PRA1 family protein (Arl6ip5), Cricetulus griseus

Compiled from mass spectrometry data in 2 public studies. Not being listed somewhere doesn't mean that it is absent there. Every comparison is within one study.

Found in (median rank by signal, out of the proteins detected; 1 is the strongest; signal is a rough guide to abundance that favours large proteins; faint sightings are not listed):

- CHO-K1GS cells — #940 of 4700 (1 study)
- CHO-K1 cells — #1400 of 5000 (2 studies, 1200 to 1600)

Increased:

- stationary phase (168 h) vs exponential growth phase (96 h), in non-antibody-producing CHO-K1GS cells grown in shake-flask culture: 2.2× (n=4)